shmt2 (glycine hydroxymethyltransferase), Danio rerio

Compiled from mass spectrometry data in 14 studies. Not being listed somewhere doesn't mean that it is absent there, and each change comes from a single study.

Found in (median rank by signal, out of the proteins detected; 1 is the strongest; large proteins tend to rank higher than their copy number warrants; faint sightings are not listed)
liver  rank 170 of 3000 (2 studies, 170 to 180)
gastrointestinal tract  rank 220 of 1700 (1 study)
PAC2 cells  rank 760 of 6400 (1 study)
larva  rank 610 of 3700 (2 studies, 600 to 630)
atrium  rank 1000 of 5300 (1 study)
embryo  rank 940 of 3800 (3 studies, 740 to 1000)
larval trunk  rank 1200 of 5700 (1 study)
eye  rank 1100 of 2700 (1 study)
sperm  rank 1600 of 4700 (1 study)
ventricle  rank 1700 of 5000 (1 study)
endothelial cells  rank 1200 of 2000 (1 study)

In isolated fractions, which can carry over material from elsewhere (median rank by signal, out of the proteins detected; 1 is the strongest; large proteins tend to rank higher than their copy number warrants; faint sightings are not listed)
retina photoreceptors, outer segments  rank 270 of 1000 (1 study)

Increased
deyolked whole zebrafish larvae | eif2b3 knockout vs wild type | 1.5x (n=3)